CALM3 Calmodulin, Canis lupus

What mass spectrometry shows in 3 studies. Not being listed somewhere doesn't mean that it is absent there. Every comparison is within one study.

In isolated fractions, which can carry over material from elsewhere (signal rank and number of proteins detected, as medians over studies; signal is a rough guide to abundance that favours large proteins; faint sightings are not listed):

jejunum, mucus | rank 90 of 3500 (1 study)
duodenum, mucus | rank 91 of 3300 (1 study)
ileum, mucus | rank 100 of 3100 (1 study)
proximal colon, mucus | rank 120 of 3200 (1 study)
distal colon, mucus | rank 130 of 3600 (1 study)
cecum, mucus | rank 150 of 2700 (1 study)
dog uterine stromal cells, extracellular vesicles | rank 190 of 2200 (1 study)
MDCK cells, extracellular vesicles | rank 150 of 780 (1 study)